Ondansetron

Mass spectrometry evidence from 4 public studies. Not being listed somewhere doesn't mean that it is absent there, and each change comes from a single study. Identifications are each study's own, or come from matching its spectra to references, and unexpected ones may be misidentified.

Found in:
* lung (Homo sapiens)  1 study
* blood plasma (Homo sapiens)  1 study
* feces (Homo sapiens)  1 study
* clear cell renal cell carcinoma (Homo sapiens)  1 study
* kidney (Homo sapiens)  1 study